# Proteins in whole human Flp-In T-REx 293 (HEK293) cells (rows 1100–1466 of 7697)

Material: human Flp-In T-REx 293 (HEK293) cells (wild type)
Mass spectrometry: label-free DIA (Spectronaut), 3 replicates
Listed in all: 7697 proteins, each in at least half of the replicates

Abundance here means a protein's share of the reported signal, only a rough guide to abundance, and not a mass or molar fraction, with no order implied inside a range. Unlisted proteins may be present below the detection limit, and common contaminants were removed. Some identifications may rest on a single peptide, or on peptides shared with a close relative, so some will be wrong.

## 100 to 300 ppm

| Symbol | Protein id | Name |
| --- | --- | --- |
| AAAS | Q9NRG9 | Aladin |
| AAMP | Q13685 | Angio-associated migratory cell protein |
| AASDHPPT | Q9NRN7 | L-aminoadipate-semialdehyde dehydrogenase-phosphopantetheinyl transferase |
| ABCD3 | P28288 | ATP-binding cassette sub-family D member 3 |
| ABCF2 | Q9UG63 | ATP-binding cassette sub-family F member 2 |
| ACSL4 | O60488 | Long-chain-fatty-acid--CoA ligase 4 |
| ACTL6A | O96019 | Actin-like protein 6A |
| ACTR1A | P61163 | Alpha-centractin |
| ACTR2 | P61160 | Actin-related protein 2 |
| ADAR | P55265 | Double-stranded RNA-specific adenosine deaminase |
| ADI1 | Q9BV57 | Acireductone dioxygenase |
| ADK | P55263 | Adenosine kinase |
| ADRM1 | Q16186 | Proteasomal ubiquitin receptor ADRM1 |
| AHCYL2 | Q96HN2 | Adenosylhomocysteinase 3 |
| AIP | O00170 | AH receptor-interacting protein |
| AK1 | P00568 | Adenylate kinase isoenzyme 1 |
| AKR1A1 | P14550 | Aldo-keto reductase family 1 member A1 |
| AKT2 | P31751 | RAC-beta serine/threonine-protein kinase |
| ALDH3A2 | P51648 | Aldehyde dehydrogenase family 3 member A2 |
| ANXA2 | P07355 | Annexin A2 |
| ANXA7 | P20073 | Annexin A7 |
| AP2A2 | O94973 | AP-2 complex subunit alpha-2 |
| AP2B1 | P63010 | AP-2 complex subunit beta |
| AP3M1 | Q9Y2T2 | AP-3 complex subunit mu-1 |
| APEH | P13798 | Acylamino-acid-releasing enzyme |
| ARF5 | P84085 | ADP-ribosylation factor 5 |
| ARF6 | P62330 | ADP-ribosylation factor 6 |
| ARHGEF7 | Q14155 | Rho guanine nucleotide exchange factor 7 |
| ARPC1A | Q92747 | Actin-related protein 2/3 complex subunit 1A |
| ARPC2 | O15144 | Actin-related protein 2/3 complex subunit 2 |
| ARPC5 | O15511 | Actin-related protein 2/3 complex subunit 5 |
| ASPM | Q8IZT6 | Abnormal spindle-like microcephaly-associated protein |
| ATAD1 | Q8NBU5 | Outer mitochondrial transmembrane helix translocase |
| ATP1B1 | P05026 | Sodium/potassium-transporting ATPase subunit beta-1 |
| ATP5MG | O75964 | ATP synthase F(0) complex subunit g, mitochondrial |
| ATP5PB | P24539 | ATP synthase peripheral stalk subunit b, mitochondrial |
| ATP6AP1 | Q15904 | V-type proton ATPase subunit S1 |
| ATP6V1B2 | P21281 | V-type proton ATPase subunit B, brain isoform |
| ATP6V1E1 | P36543 | V-type proton ATPase subunit E 1 |
| ATPAF1 | Q5TC12 | ATP synthase mitochondrial F1 complex assembly factor 1 |
| BAX | Q07812 | Apoptosis regulator BAX |
| BRI3BP | Q8WY22 | BRI3-binding protein |
| BTF3 | P20290 | Transcription factor BTF3 |
| CAP2 | P40123 | Adenylyl cyclase-associated protein 2 |
| CARS1 | P49589 | Cysteine--tRNA ligase, cytoplasmic |
| CASP3 | P42574 | Caspase-3 |
| CBFB | Q13951 | Core-binding factor subunit beta |
| CBS | P35520 | Cystathionine beta-synthase |
| CCAR1 | Q8IX12 | Cell division cycle and apoptosis regulator protein 1 |
| CDC37 | Q16543 | Hsp90 co-chaperone Cdc37 |
| CDC5L | Q99459 | Cell division cycle 5-like protein |
| CHCHD3 | Q9NX63 | MICOS complex subunit MIC19 |
| CHD3 | Q12873 | Chromodomain-helicase-DNA-binding protein 3 |
| CIAO1 | O76071 | Probable cytosolic iron-sulfur protein assembly protein CIAO1 |
| CIAPIN1 | Q6FI81 | Anamorsin |
| CIRBP | Q14011 | Cold-inducible RNA-binding protein |
| CLINT1 | Q14677 | Clathrin interactor 1 |
| CLNS1A | P54105 | Methylosome subunit pICln |
| CNN3 | Q15417 | Calponin-3 |
| COA6 | Q5JTJ3 | Cytochrome c oxidase assembly factor 6 homolog |
| COIL | P38432 | Coilin |
| COLGALT1 | Q8NBJ5 | Procollagen galactosyltransferase 1 |
| COPG1 | Q9Y678 | Coatomer subunit gamma-1 |
| COPS3 | Q9UNS2 | COP9 signalosome complex subunit 3 |
| COPS5 | Q92905 | COP9 signalosome complex subunit 5 |
| CPSF1 | Q10570 | Cleavage and polyadenylation specificity factor subunit 1 |
| CPSF7 | Q8N684 | Cleavage and polyadenylation specificity factor subunit 7 |
| CPVL | Q9H3G5 | Probable serine carboxypeptidase CPVL |
| CSNK2A2 | P19784 | Casein kinase II subunit alpha' |
| CSNK2B | P67870 | Casein kinase II subunit beta |
| CSTF1 | Q05048 | Cleavage stimulation factor subunit 1 |
| CSTF3 | Q12996 | Cleavage stimulation factor subunit 3 |
| CTBP2 | P56545 | C-terminal-binding protein 2 |
| CTNNA1 | P35221 | Catenin alpha-1 |
| CTNND1 | O60716 | Catenin delta-1 |
| CTTN | Q14247 | Src substrate cortactin |
| CUL3 | Q13618 | Cullin-3 |
| CUL4B | Q13620 | Cullin-4B |
| CWF19L1 | Q69YN2 | CWF19-like protein 1 |
| CYFIP1 | Q7L576 | Cytoplasmic FMR1-interacting protein 1 |
| CZIB | Q9NWV4 | CXXC motif containing zinc binding protein |
| DBN1 | Q16643 | Drebrin |
| DBNL | Q9UJU6 | Drebrin-like protein |
| DCTN1 | Q14203 | Dynactin subunit 1 |
| DDAH1 | O94760 | N(G),N(G)-dimethylarginine dimethylaminohydrolase 1 |
| DDX19B | Q9UMR2 | ATP-dependent RNA helicase DDX19B |
| DDX50 | Q9BQ39 | ATP-dependent RNA helicase DDX50 |
| DDX54 | Q8TDD1 | ATP-dependent RNA helicase DDX54 |
| DDX56 | Q9NY93 | Probable ATP-dependent RNA helicase DDX56 |
| DHCR7 | Q9UBM7 | 7-dehydrocholesterol reductase |
| DHX16 | O60231 | Pre-mRNA-splicing factor ATP-dependent RNA helicase DHX16 |
| DHX30 | Q7L2E3 | ATP-dependent RNA helicase DHX30 |
| DIAPH1 | O60610 | Protein diaphanous homolog 1 |
| DIMT1 | Q9UNQ2 | Dimethyladenosine transferase |
| DLST | P36957 | Dihydrolipoyllysine-residue succinyltransferase component of 2-oxoglutarate dehydrogenase complex, mitochondrial |
| DRG2 | P55039 | Developmentally-regulated GTP-binding protein 2 |
| DSTN | P60981 | Destrin |
| DTYMK | P23919 | Thymidylate kinase |
| ECPAS | Q5VYK3 | Proteasome adapter and scaffold protein ECM29 |
| EHD4 | Q9H223 | EH domain-containing protein 4 |
| EIF2AK2 | P19525 | Interferon-induced, double-stranded RNA-activated protein kinase |
| EIF2B1 | Q14232 | Translation initiation factor eIF2B subunit alpha |
| EIF4A2 | Q14240 | Eukaryotic initiation factor 4A-II |
| EIF5B | O60841 | Eukaryotic translation initiation factor 5B |
| ELOB | Q15370 | Elongin-B |
| ELOC | Q15369 | Elongin-C |
| ELP1 | O95163 | Elongator complex protein 1 |
| EMC1 | Q8N766 | ER membrane protein complex subunit 1 |
| EML4 | Q9HC35 | Echinoderm microtubule-associated protein-like 4 |
| ENAH | Q8N8S7 | Protein enabled homolog |
| ENOPH1 | Q9UHY7 | Enolase-phosphatase E1 |
| EPB41L2 | O43491 | Band 4.1-like protein 2 |
| EPB41L3 | Q9Y2J2 | Band 4.1-like protein 3 |
| ERH | P84090 | Enhancer of rudimentary homolog |
| ERO1A | Q96HE7 | ERO1-like protein alpha |
| ESYT1 | Q9BSJ8 | Extended synaptotagmin-1 |
| EXOSC1 | Q9Y3B2 | Exosome complex component CSL4 |
| EXOSC10 | Q01780 | Exosome complex component 10 |
| EXOSC7 | Q15024 | Exosome complex component RRP42 |
| EXOSC9 | Q06265 | Exosome complex component RRP45 |
| EZR | P15311 | Ezrin |
| FAF1 | Q9UNN5 | FAS-associated factor 1 |
| FAM98A | Q8NCA5 | Protein FAM98A |
| FAM98B | Q52LJ0 | Protein FAM98B |
| FKBP10 | Q96AY3 | Peptidyl-prolyl cis-trans isomerase FKBP10 |
| FLNC | Q14315 | Filamin-C |
| FMR1 | Q06787 | Fragile X messenger ribonucleoprotein 1 |
| FNTA | P49354 | Protein farnesyltransferase/geranylgeranyltransferase type-1 subunit alpha |
| FTL | P02792 | Ferritin light chain |
| FUBP3 | Q96I24 | Far upstream element-binding protein 3 |
| GABARAPL2 | P60520 | Gamma-aminobutyric acid receptor-associated protein-like 2 |
| GADD45GIP1 | Q8TAE8 | Large ribosomal subunit protein mL64 |
| GALK1 | P51570 | Galactokinase |
| GAPVD1 | Q14C86 | GTPase-activating protein and VPS9 domain-containing protein 1 |
| GAR1 | Q9NY12 | H/ACA ribonucleoprotein complex subunit 1 |
| GFM1 | Q96RP9 | Elongation factor G, mitochondrial |
| GHITM | Q9H3K2 | Growth hormone-inducible transmembrane protein |
| GLMN | Q92990 | Glomulin |
| GNA11 | P29992 | Guanine nucleotide-binding protein subunit alpha-11 |
| GNPNAT1 | Q96EK6 | Glucosamine 6-phosphate N-acetyltransferase |
| GPKOW | Q92917 | G-patch domain and KOW motifs-containing protein |
| GRPEL1 | Q9HAV7 | GrpE protein homolog 1, mitochondrial |
| GSK3A | P49840 | Glycogen synthase kinase-3 alpha |
| GSTM3 | P21266 | Glutathione S-transferase Mu 3 |
| GTF2F2 | P13984 | General transcription factor IIF subunit 2 |
| GTF3C4 | Q9UKN8 | General transcription factor 3C polypeptide 4 |
| HADHB | P55084 | Trifunctional enzyme subunit beta, mitochondrial |
| HDDC2 | Q7Z4H3 | 5'-deoxynucleotidase HDDC2 |
| HECTD1 | Q9ULT8 | E3 ubiquitin-protein ligase HECTD1 |
| HSD17B12 | Q53GQ0 | Very-long-chain 3-oxoacyl-CoA reductase |
| HUWE1 | Q7Z6Z7 | E3 ubiquitin-protein ligase HUWE1 |
| IDH3B | O43837 | Isocitrate dehydrogenase [NAD] subunit beta, mitochondrial |
| IDI1 | Q13907 | Isopentenyl-diphosphate Delta-isomerase 1 |
| IFT172 | Q9UG01 | Intraflagellar transport protein 172 homolog |
| IGF2BP2 | Q9Y6M1 | Insulin-like growth factor 2 mRNA-binding protein 2 |
| IGF2BP3 | O00425 | Insulin-like growth factor 2 mRNA-binding protein 3 |
| IMMT | Q16891 | MICOS complex subunit MIC60 |
| IMP3 | Q9NV31 | U3 small nucleolar ribonucleoprotein protein IMP3 |
| IPO9 | Q96P70 | Importin-9 |
| ITGB1 | P05556 | Integrin beta-1 |
| IVD | P26440 | Isovaleryl-CoA dehydrogenase, mitochondrial |
| JMJD6 | Q6NYC1 | Bifunctional arginine demethylase and lysyl-hydroxylase JMJD6 |
| KLC4 | Q9NSK0 | Kinesin light chain 4 |
| KPNA1 | P52294 | Importin subunit alpha-5 |
| KRR1 | Q13601 | KRR1 small subunit processome component homolog |
| LAMC1 | P11047 | Laminin subunit gamma-1 |
| LARP1 | Q6PKG0 | La-related protein 1 |
| LMAN1 | P49257 | Protein ERGIC-53 |
| LSM3 | P62310 | U6 snRNA-associated Sm-like protein LSm3 |
| LSM8 | O95777 | U6 snRNA-associated Sm-like protein LSm8 |
| MACF1 | O94854 | Microtubule-actin cross-linking factor 1, isoforms 6/7 |
| MAD2L1 | Q13257 | Mitotic spindle assembly checkpoint protein MAD2A |
| MAGED2 | Q9UNF1 | Melanoma-associated antigen D2 |
| MAP1B | P46821 | Microtubule-associated protein 1B |
| MAP2K1 | Q02750 | Dual specificity mitogen-activated protein kinase kinase 1 |
| MAP4 | P27816 | Microtubule-associated protein 4 |
| MAPK3 | P27361 | Mitogen-activated protein kinase 3 |
| MARCKS | P29966 | Myristoylated alanine-rich C-kinase substrate |
| MCCC2 | Q9HCC0 | Methylcrotonoyl-CoA carboxylase beta chain, mitochondrial |
| MDN1 | Q9NU22 | Midasin |
| MGST3 | O14880 | Glutathione S-transferase 3, mitochondrial |
| MLEC | Q14165 | Malectin |
| MMS19 | Q96T76 | MMS19 nucleotide excision repair protein homolog |
| MRE11 | P49959 | Double-strand break repair protein MRE11 |
| MRPL22 | Q9NWU5 | Large ribosomal subunit protein uL22m |
| MRPL23 | Q16540 | Large ribosomal subunit protein uL23m |
| MRPL39 | Q9NYK5 | Large ribosomal subunit protein mL39 |
| MRPL9 | Q9BYD2 | Large ribosomal subunit protein bL9m |
| MRPS17 | Q9Y2R5 | Small ribosomal subunit protein uS17m |
| MTA1 | Q13330 | Metastasis-associated protein MTA1 |
| MTA2 | O94776 | Metastasis-associated protein MTA2 |
| MTAP | Q13126 | S-methyl-5'-thioadenosine phosphorylase |
| MTHFD2 | P13995 | Bifunctional methylenetetrahydrofolate dehydrogenase/cyclohydrolase, mitochondrial |
| MYO1D | O94832 | Unconventional myosin-Id |
| NAA50 | Q9GZZ1 | N-alpha-acetyltransferase 50 |
| NAE1 | Q13564 | NEDD8-activating enzyme E1 regulatory subunit |
| NAPA | P54920 | Alpha-soluble NSF attachment protein |
| NAT10 | Q9H0A0 | RNA cytidine acetyltransferase |
| NCAPD2 | Q15021 | Condensin complex subunit 1 |
| NCAPG | Q9BPX3 | Condensin complex subunit 3 |
| NCBP1 | Q09161 | Nuclear cap-binding protein subunit 1 |
| NCLN | Q969V3 | BOS complex subunit NCLN |
| NDUFB4 | O95168 | NADH dehydrogenase [ubiquinone] 1 beta subcomplex subunit 4 |
| NDUFS1 | P28331 | NADH-ubiquinone oxidoreductase 75 kDa subunit, mitochondrial |
| NDUFS8 | O00217 | NADH dehydrogenase [ubiquinone] iron-sulfur protein 8, mitochondrial |
| NIFK | Q9BYG3 | MKI67 FHA domain-interacting nucleolar phosphoprotein |
| NLE1 | Q9NVX2 | Notchless protein homolog 1 |
| NME3 | Q13232 | Nucleoside diphosphate kinase 3 |
| NNT | Q13423 | NAD(P) transhydrogenase, mitochondrial |
| NOC3L | Q8WTT2 | Nucleolar complex protein 3 homolog |
| NOC4L | Q9BVI4 | Nucleolar complex protein 4 homolog |
| NOL11 | Q9H8H0 | Nucleolar protein 11 |
| NOP14 | P78316 | Nucleolar protein 14 |
| NR2C2 | P49116 | Nuclear receptor subfamily 2 group C member 2 |
| NSDHL | Q15738 | Sterol-4-alpha-carboxylate 3-dehydrogenase, decarboxylating |
| NSFL1C | Q9UNZ2 | NSFL1 cofactor p47 |
| NTPCR | Q9BSD7 | Cancer-related nucleoside-triphosphatase |
| NUBP2 | Q9Y5Y2 | Cytosolic Fe-S cluster assembly factor NUBP2 |
| NUCKS1 | Q9H1E3 | Nuclear ubiquitous casein and cyclin-dependent kinase substrate 1 |
| NUDT16L1 | Q9BRJ7 | Tudor-interacting repair regulator protein |
| NUP107 | P57740 | Nuclear pore complex protein Nup107 |
| NUP188 | Q5SRE5 | Nucleoporin NUP188 |
| NUP37 | Q8NFH4 | Nucleoporin Nup37 |
| NUP62 | P37198 | Nuclear pore glycoprotein p62 |
| NXF1 | Q9UBU9 | Nuclear RNA export factor 1 |
| OTUB1 | Q96FW1 | Ubiquitin thioesterase OTUB1 |
| OXCT1 | P55809 | Succinyl-CoA:3-ketoacid coenzyme A transferase 1, mitochondrial |
| PAK1IP1 | Q9NWT1 | p21-activated protein kinase-interacting protein 1 |
| PAK4 | O96013 | Serine/threonine-protein kinase PAK 4 |
| PAPOLA | P51003 | Poly(A) polymerase alpha |
| PCMT1 | P22061 | Protein-L-isoaspartate(D-aspartate) O-methyltransferase |
| PDCL3 | Q9H2J4 | Phosducin-like protein 3 |
| PFDN1 | O60925 | Prefoldin subunit 1 |
| PFKM | P08237 | ATP-dependent 6-phosphofructokinase, muscle type |
| PFN2 | P35080 | Profilin-2 |
| PGP | A6NDG6 | Glycerol-3-phosphate phosphatase |
| PITHD1 | Q9GZP4 | PITH domain-containing protein 1 |
| PITPNB | P48739 | Phosphatidylinositol transfer protein beta isoform |
| PLSCR3 | Q9NRY6 | Phospholipid scramblase 3 |
| PMPCA | Q10713 | Mitochondrial-processing peptidase subunit alpha |
| PNN | Q9H307 | Pinin |
| PNPT1 | Q8TCS8 | Polyribonucleotide nucleotidyltransferase 1, mitochondrial |
| POLDIP3 | Q9BY77 | Polymerase delta-interacting protein 3 |
| POLR2E | P19388 | DNA-directed RNA polymerases I, II, and III subunit RPABC1 |
| POLR2H | P52434 | DNA-directed RNA polymerases I, II, and III subunit RPABC3 |
| POR | P16435 | NADPH--cytochrome P450 reductase |
| PPAN | Q9NQ55 | Suppressor of SWI4 1 homolog |
| PPP3CA | Q08209 | Protein phosphatase 3 catalytic subunit alpha |
| PPP5C | P53041 | Serine/threonine-protein phosphatase 5 |
| PREP | P48147 | Prolyl endopeptidase |
| PRPF38B | Q5VTL8 | Pre-mRNA-splicing factor 38B |
| PRPF4 | O43172 | U4/U6 small nuclear ribonucleoprotein Prp4 |
| PRPS2 | P11908 | Ribose-phosphate pyrophosphokinase 2 |
| PRPSAP2 | O60256 | Phosphoribosyl pyrophosphate synthase-associated protein 2 |
| PRRC1 | Q96M27 | Protein PRRC1 |
| PSMA5 | P28066 | Proteasome subunit alpha type-5 |
| PSMD14 | O00487 | 26S proteasome non-ATPase regulatory subunit 14 |
| PSMD9 | O00233 | 26S proteasome non-ATPase regulatory subunit 9 |
| PSME3 | P61289 | Proteasome activator complex subunit 3 |
| PSMG1 | O95456 | Proteasome assembly chaperone 1 |
| PTPN1 | P18031 | Tyrosine-protein phosphatase non-receptor type 1 |
| PUM1 | Q14671 | Pumilio homolog 1 |
| PUM3 | Q15397 | Pumilio homolog 3 |
| PURA | Q00577 | Transcriptional activator protein Pur-alpha |
| PUS7 | Q96PZ0 | Pseudouridylate synthase 7 homolog |
| PWP1 | Q13610 | Periodic tryptophan protein 1 homolog |
| PYCR1 | P32322 | Pyrroline-5-carboxylate reductase 1, mitochondrial |
| QTRT1 | Q9BXR0 | Queuine tRNA-ribosyltransferase catalytic subunit 1 |
| RAD21 | O60216 | Double-strand-break repair protein rad21 homolog |
| RBM22 | Q9NW64 | Pre-mRNA-splicing factor RBM22 |
| RBM25 | P49756 | RNA-binding protein 25 |
| RCN1 | Q15293 | Reticulocalbin-1 |
| RECQL | P46063 | ATP-dependent DNA helicase Q1 |
| RFC5 | P40937 | Replication factor C subunit 5 |
| RNMT | O43148 | mRNA cap guanine-N(7) methyltransferase |
| RO60 | P10155 | RNA-binding protein RO60 |
| RPP30 | P78346 | Ribonuclease P protein subunit p30 |
| RPS27 | P42677 | Small ribosomal subunit protein eS27 |
| RRP36 | Q96EU6 | Ribosomal RNA processing protein 36 homolog |
| RTCA | O00442 | RNA 3'-terminal phosphate cyclase |
| RTN3 | O95197 | Reticulon-3 |
| RTN4 | Q9NQC3 | Reticulon-4 |
| SAMHD1 | Q9Y3Z3 | Deoxynucleoside triphosphate triphosphohydrolase SAMHD1 |
| SARS2 | Q9NP81 | Serine--tRNA ligase, mitochondrial |
| SART1 | O43290 | U4/U6.U5 tri-snRNP-associated protein 1 |
| SART3 | Q15020 | Spliceosome associated factor 3, U4/U6 recycling protein |
| SBDS | Q9Y3A5 | Ribosome maturation protein SBDS |
| SCARB1 | Q8WTV0 | Scavenger receptor class B member 1 |
| SCP2 | P22307 | Sterol carrier protein 2 |
| SCRIB | Q14160 | Protein scribble homolog |
| SEC24A | O95486 | Protein transport protein Sec24A |
| SEH1L | Q96EE3 | Nucleoporin SEH1 |
| SEPTIN9 | Q9UHD8 | Septin-9 |
| SF3A1 | Q15459 | Splicing factor 3A subunit 1 |
| SF3B6 | Q9Y3B4 | Splicing factor 3B subunit 6 |
| SFSWAP | Q12872 | Splicing factor, suppressor of white-apricot homolog |
| SGTA | O43765 | Small glutamine-rich tetratricopeptide repeat-containing protein alpha |
| SKIC8 | Q9GZS3 | Superkiller complex protein 8 |
| SLC12A2 | P55011 | Solute carrier family 12 member 2 |
| SLC16A1 | P53985 | Monocarboxylate transporter 1 |
| SLC25A13 | Q9UJS0 | Electrogenic aspartate/glutamate antiporter SLC25A13, mitochondrial |
| SLIRP | Q9GZT3 | SRA stem-loop-interacting RNA-binding protein, mitochondrial |
| SMARCC2 | Q8TAQ2 | SWI/SNF complex subunit SMARCC2 |
| SMS | P52788 | Spermine synthase |
| SNRPB2 | P08579 | U2 small nuclear ribonucleoprotein B'' |
| SNX2 | O60749 | Sorting nexin-2 |
| SPCS2 | Q15005 | Signal peptidase complex subunit 2 |
| SRI | P30626 | Sorcin |
| SRP54 | P61011 | Signal recognition particle subunit SRP54 |
| SRPK2 | P78362 | SRSF protein kinase 2 |
| SRRM1 | Q8IYB3 | Serine/arginine repetitive matrix protein 1 |
| SRRM2 | Q9UQ35 | Serine/arginine repetitive matrix protein 2 |
| SRSF8 | Q9BRL6 | Serine/arginine-rich splicing factor 8 |
| SSBP1 | Q04837 | Single-stranded DNA-binding protein, mitochondrial |
| STAT1 | P42224 | Signal transducer and activator of transcription 1-alpha/beta |
| SUMO1 | P63165 | Small ubiquitin-related modifier 1 |
| SYNGR2 | O43760 | Synaptogyrin-2 |
| SYPL1 | Q16563 | Synaptophysin-like protein 1 |
| TBC1D15 | Q8TC07 | TBC1 domain family member 15 |
| TBCD | Q9BTW9 | Tubulin-specific chaperone D |
| TBCE | Q15813 | Tubulin-specific chaperone E |
| TCAF1 | Q9Y4C2 | TRPM8 channel-associated factor 1 |
| TEX10 | Q9NXF1 | Testis-expressed protein 10 |
| THOC6 | Q86W42 | THO complex subunit 6 |
| THOP1 | P52888 | Thimet oligopeptidase |
| TIAL1 | Q01085 | Nucleolysin TIAR |
| TIMM23 | O14925 | Mitochondrial import inner membrane translocase subunit Tim23 |
| TMCO1 | Q9UM00 | Calcium load-activated calcium channel |
| TMED5 | Q9Y3A6 | Transmembrane emp24 domain-containing protein 5 |
| TMEM167A | Q8TBQ9 | Protein kish-A |
| TNPO3 | Q9Y5L0 | Transportin-3 |
| TOR1AIP1 | Q5JTV8 | Torsin-1A-interacting protein 1 |
| TOR3A | Q9H497 | Torsin-3A |
| TPM4 | P67936 | Tropomyosin alpha-4 chain |
| TPT1 | P13693 | Translationally-controlled tumor protein |
| TRIP13 | Q15645 | Pachytene checkpoint protein 2 homolog |
| TRMT10C | Q7L0Y3 | tRNA methyltransferase 10 homolog C |
| TSNAX | Q99598 | Translin-associated protein X |
| TXLNA | P40222 | Alpha-taxilin |
| TXLNG | Q9NUQ3 | Gamma-taxilin |
| TXNRD1 | Q16881 | Thioredoxin reductase 1, cytoplasmic |
| UBAP2L | Q14157 | Ubiquitin-associated protein 2-like |
| UBLCP1 | Q8WVY7 | Ubiquitin-like domain-containing CTD phosphatase 1 |
| UCHL5 | Q9Y5K5 | Ubiquitin carboxyl-terminal hydrolase isozyme L5 |
| UFD1 | Q92890 | Ubiquitin recognition factor in ER-associated degradation protein 1 |
| UFM1 | P61960 | Ubiquitin-fold modifier 1 |
| UROD | P06132 | Uroporphyrinogen decarboxylase |
| USO1 | O60763 | General vesicular transport factor p115 |
| UTP15 | Q8TED0 | U3 small nucleolar RNA-associated protein 15 homolog |
| UTP18 | Q9Y5J1 | U3 small nucleolar RNA-associated protein 18 homolog |
| UTP20 | O75691 | Small subunit processome component 20 homolog |
| UTP6 | Q9NYH9 | U3 small nucleolar RNA-associated protein 6 homolog |
| VAMP3 | Q15836 | Vesicle-associated membrane protein 3 |
| VAT1 | Q99536 | Synaptic vesicle membrane protein VAT-1 homolog |
| VKORC1 | Q9BQB6 | Vitamin K epoxide reductase complex subunit 1 |
| VPS29 | Q9UBQ0 | Vacuolar protein sorting-associated protein 29 |
| WDR18 | Q9BV38 | WD repeat-containing protein 18 |
| WDR43 | Q15061 | WD repeat-containing protein 43 |
| XPNPEP1 | Q9NQW7 | Xaa-Pro aminopeptidase 1 |
| XPO1 | O14980 | Exportin-1 |
| XPO7 | Q9UIA9 | Exportin-7 |
| YRDC | Q86U90 | Threonylcarbamoyl-AMP synthase |
| YTHDC2 | Q9H6S0 | 3'-5' RNA helicase YTHDC2 |
| YTHDF2 | Q9Y5A9 | YTH domain-containing family protein 2 |
| ZC3H15 | Q8WU90 | Zinc finger CCCH domain-containing protein 15 |
| ZFR | Q96KR1 | Zinc finger RNA-binding protein |
| ZRANB2 | O95218 | Zinc finger Ran-binding domain-containing protein 2 |